Gallus gallus Uncharacterized protein (RBM19)

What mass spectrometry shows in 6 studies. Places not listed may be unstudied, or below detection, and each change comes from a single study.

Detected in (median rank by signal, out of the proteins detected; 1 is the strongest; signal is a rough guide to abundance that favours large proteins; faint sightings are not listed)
bursa of Fabricius (Gallus gallus with Reticuloendotheliosis virus)  #640 of 5600 (1 study)
DT40 cells  #1100 of 5100 (2 studies, 1000 to 1100)
midbrain  #1300 of 5800 (1 study)
chondrogenic micromass culture  #1900 of 5900 (1 study)

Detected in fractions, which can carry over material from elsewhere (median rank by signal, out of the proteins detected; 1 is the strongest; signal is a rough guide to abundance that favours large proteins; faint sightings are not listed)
DT40 cells, chromatin  #640 of 4200 (1 study)

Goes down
chondrogenic micromass cultures from chicken embryonic limb bud chondroprogenitor cells | day 15 vs day 1 of chondrogenic culture | 2.6-fold (n=3)
chondrogenic micromass cultures from chicken embryonic limb bud chondroprogenitor cells | day 6 vs day 1 of chondrogenic culture | 3-fold (n=3)

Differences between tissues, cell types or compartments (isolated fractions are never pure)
Gallus gallus embryo cells | migrasomes (collagen) vs cell body | 2-fold lower (n=3)
Gallus gallus embryo cells | migrasomes (trypsin) vs cell body | 1.9-fold lower (n=2)